Tgfbr3, Transforming growth factor beta receptor type 3, Mus musculus

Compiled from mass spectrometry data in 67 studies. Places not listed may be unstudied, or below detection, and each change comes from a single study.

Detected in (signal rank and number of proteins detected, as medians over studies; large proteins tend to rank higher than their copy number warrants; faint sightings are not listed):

  amniotic fluid [no. 160 of 530 (1 study)]
  cerebrospinal fluid [no. 390 of 1800 (5 studies, 280 to 570)]
  tenocytes [no. 860 of 6200 (1 study)]
  blood plasma [no. 640 of 2400 (1 study)]
  urine [no. 540 of 1300 (2 studies, 350 to 720)]
  tendon [no. 1200 of 3600 (1 study)]
  blood myeloid cells [no. 1800 of 6000 (1 study)]
  skin fibroblasts [no. 2100 of 5400 (1 study)]
  nucleus pulposus [no. 2100 of 4300 (1 study)]
  3T3-L1 adipocytes [no. 1900 of 3000 (1 study)]
  subcutaneous adipose tissue [no. 2900 of 6200 (2 studies, 2100 to 3600)]
  fetal liver HSPCs [no. 2500 of 3800 (1 study)]
  ML-1 cells [no. 3500 of 7000 (1 study)]
  subcutaneous white adipose tissue [no. 3500 of 7100 (2 studies, 3200 to 3800)]
  gonadal adipose tissue [no. 3300 of 6400 (1 study)]
  sciatic nerve [no. 3500 of 7100 (2 studies, 3100 to 4000)]
  dorsal root ganglion [no. 4000 of 8800 (2 studies, 3500 to 4500)]
  visceral adipose tissue [no. 3400 of 6300 (2 studies, 2600 to 4300)]
  liver sinusoidal endothelial cells [no. 3500 of 6500 (1 study)]
  podocytes [no. 3800 of 7400 (1 study)]
  lung fibroblasts [no. 3900 of 7100 (1 study)]
  ovary [no. 3900 of 6900 (2 studies, 3500 to 4400)]
  embryonic fibroblasts [no. 4300 of 8200 (3 studies, 2800 to 6100)]
  glomerulus [no. 4100 of 7200 (2 studies, 3700 to 4500)]
  lung [no. 4400 of 8000 (4 studies, 3500 to 4800)]
  spleen [no. 4300 of 7400 (2 studies, 3700 to 4800)]
  fibroblasts [no. 4500 of 7900 (1 study)]
  heart [no. 4000 of 6000 (1 study)]
  CD8+ T cells [no. 4600 of 7900 (1 study)]
  kidney [no. 4500 of 7400 (2 studies, 4200 to 4800)]
  thoracic aorta [no. 4600 of 7900 (1 study)]
  brown adipose tissue [no. 4800 of 7900 (1 study)]
  large intestine [no. 4600 of 7300 (1 study)]
  NIH-3T3 cells [no. 4500 of 6800 (2 studies, 4300 to 4700)]
  adipose tissue [no. 4500 of 6500 (1 study)]
  stomach [no. 5000 of 7700 (2 studies, 4400 to 5600)]
  intestine [no. 5200 of 8000 (1 study)]
  colon [no. 5700 of 8800 (1 study)]
  mammary xenograft tumor (Homo sapiens with Mus musculus) [no. 5500 of 8100 (1 study)]

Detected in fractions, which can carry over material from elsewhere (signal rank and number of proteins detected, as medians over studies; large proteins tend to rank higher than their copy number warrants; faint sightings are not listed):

  3T3-J2 fibroblasts, culture medium [no. 250 of 1100 (1 study)]

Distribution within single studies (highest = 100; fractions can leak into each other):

  dorsal root ganglion 100, sciatic nerve 51, paw skin 42

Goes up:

  low-quality vs standard-quality feeder layer, medium at 6 h [conditioned medium of lethally irradiated mouse 3T3-J2 fibroblast feeder cells]: 1.9x (n=3)
  low-quality vs standard-quality feeder layer, medium at 16 h [conditioned medium of lethally irradiated mouse 3T3-J2 fibroblast feeder cells]: 2.1x (n=3)
  trametinib plus nintedanib (3 days) vs untreated [secreted proteins in concentrated culture supernatant of mouse 9091 pancreatic cancer cells]: 2.4x (n=3)
  trametinib plus nintedanib (7 days) vs untreated [secreted proteins in concentrated culture supernatant of mouse 9091 pancreatic cancer cells]: 3x (n=3)
  high-fat diet vs normal chow diet [interscapular brown adipose tissue of mice]: 1.4x (n=4)
  CD3/CD28 activation for 24 h vs non-stimulated, empty vector [primary CD4+ T cells from mice transduced with an empty vector]: 3.1x (n=4)
  CD3/CD28 activation for 48 h vs non-stimulated, empty vector [primary CD4+ T cells from mice transduced with an empty vector]: 2.6x (n=4)
  treated vs untreated [distal colon of mice]: 1.8x (n=8)
  Dmxl1 and Dmxl2 double knockout vs control sgRNA [conditioned Opti-MEM medium (secretome) of doxycycline-induced Cas9 mouse embryonic fibroblasts]: 5.2x (n=5)
  Ctu1 knockout vs control, both with 50 nM rapamycin [mouse EPP2 pancreatic cancer cells with doxycycline-induced Cas9]: 1.5x (n=5)
  50 nM rapamycin (40 h) vs DMSO in Ctu1 knockout cells [mouse EPP2 pancreatic cancer cells with doxycycline-induced Cas9]: 1.6x (n=5)
  Slc6a6 (TauT) knockout vs wild type [Lin-negative leukemia stem cells sorted from spleens of leukemic mice]: 2.2x (n=5)
  cerulein-induced acute pancreatitis vs sham [pancreas of mice]: 1.5x (n=6)
  treated vs untreated [proximal colon of mice]: 2x (n=8)
  NHWD870 (4 mg/kg, 3 weeks) vs untreated [testis of six-week-old male C57 mice]: 1.5x (n=3)
  proximal tubule megalin deletion vs Cre-negative control, before cardiac arrest and CPR [24 h urine collections from adult LRP2(fl/fl);apoE-Cre mice]: 3.7x (n=2)

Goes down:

  day 17 vs day 15 [amniotic fluid of mouse fetuses]: 3x (n=3)
  day 17 vs day 11 [amniotic fluid of mouse fetuses]: 6x (n=3)
  smooth muscle Srf knockout vs Cre-negative control [whole aorta of Srf-floxed mice treated with tamoxifen]: 1.8x (n=6)
  angiotensin II infusion vs no angiotensin II, in control mice [whole aorta of Srf-floxed mice treated with tamoxifen]: 1.6x (n=6)
  Compound 27 Elovl1 inhibitor (7 days) vs vehicle [membrane fraction of bone marrow cells from INR leukemic mice co-cultured with bone marrow endothelial cells]: 2x (n=3)
  200 nM halofuginone (5 h) vs untreated, in eIF2α S/S cells [mouse embryonic fibroblasts with wild-type eIF2α (S/S)]: 1.5x (n=2)
  medium from Atg7 knockout adipocytes vs medium from wild type adipocytes, both on high-fat diet [medium conditioned for 24 h by gonadal white adipose tissue adipocytes from high-fat-diet-fed mice]: 3.4x (n=4)
  bleomycin (21 days) vs PBS, in wild type [lung of adult C57BL/6J mice]: 1.3x (n=3)

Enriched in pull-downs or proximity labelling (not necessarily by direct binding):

  C15-TurboID proximity labeling vs 802-TurboID control [streptavidin pull-downs from mouse cells expressing ectromelia virus C15 protein constructs]: 2.1x (n=5)

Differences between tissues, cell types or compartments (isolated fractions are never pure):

  dorsal spinal cord vs dorsal root ganglia [Mus musculus]: quantified only in DRG (n=6)
  tendon vs muscle-tendon junction [soleus muscle of mice, dissected into parts]: 4.6x higher (n=4)